**Stabilin 1 (Stab1) in Rattus norvegicus**

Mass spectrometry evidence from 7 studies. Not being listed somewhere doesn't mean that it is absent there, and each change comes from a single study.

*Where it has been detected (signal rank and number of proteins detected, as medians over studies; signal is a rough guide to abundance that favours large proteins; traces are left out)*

biotube graft: #400 of 1600 (1 study)
liver: #2300 of 5600 (2 studies, 2000 to 2600)
primitive heart tube: #3500 of 7100 (1 study)
right atrium: #3600 of 5700 (1 study)
left atrium: #3600 of 5600 (1 study)

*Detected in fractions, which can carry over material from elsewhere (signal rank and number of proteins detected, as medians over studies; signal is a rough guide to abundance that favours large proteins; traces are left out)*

right ventricle, mitochondria: #580 of 2500 (1 study)
liver, microsomes: #1300 of 5400 (1 study)